**LUZP2, Leucine zipper protein 2, Homo sapiens [Q86TE4]**

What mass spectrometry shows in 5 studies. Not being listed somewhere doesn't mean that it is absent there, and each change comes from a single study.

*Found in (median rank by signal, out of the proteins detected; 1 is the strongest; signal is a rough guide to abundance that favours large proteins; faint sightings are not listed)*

• cerebral cortex  rank 3300 of 5600 (1 study)
• trophectoderm-like cells  rank 4400 of 8600 (1 study)

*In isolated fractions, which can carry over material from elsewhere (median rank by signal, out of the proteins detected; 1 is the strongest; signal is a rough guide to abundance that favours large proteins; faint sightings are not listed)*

• BxPC-3 cells, culture medium  rank 630 of 2600 (1 study)

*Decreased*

• V8 protease (24 h) vs vehicle control [culture medium of human HaCaT keratinocytes]: 27x (n=5)
• iPSC 201B7 vs parental dermal fibroblasts [human induced pluripotent stem cells 201B7 vs human dermal fibroblasts HDF1388 in culture]: quantified only in Fibroblasts (n=3)